## Rattus norvegicus Sall1, Sal-like protein 1

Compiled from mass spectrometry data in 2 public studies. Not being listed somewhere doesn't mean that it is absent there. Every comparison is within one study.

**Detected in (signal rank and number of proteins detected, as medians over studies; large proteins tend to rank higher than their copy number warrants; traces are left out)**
  heart primordium: #2600 of 7200 (1 study)
  INS-1E cells: #3200 of 10000 (1 study)

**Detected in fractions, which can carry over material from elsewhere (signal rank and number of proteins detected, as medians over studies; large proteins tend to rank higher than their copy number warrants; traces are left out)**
  INS-1E cells, nucleus: #1600 of 9300 (1 study)
  INS-1E cells, membranes: #1800 of 9300 (1 study)

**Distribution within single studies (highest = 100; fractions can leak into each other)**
  fractions of INS-1E cells: nucleus 100, membranes 69, whole 31, cytoplasm 17

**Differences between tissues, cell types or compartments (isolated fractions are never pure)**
  Rattus norvegicus INS-1E cells; cytoplasm vs total lysate: 2.8× lower (n=3)
  Rattus norvegicus INS-1E cells; membrane fraction vs total lysate: 1.8× higher (n=3)
  Rattus norvegicus INS-1E cells; nucleus vs total lysate: 3× higher (n=3)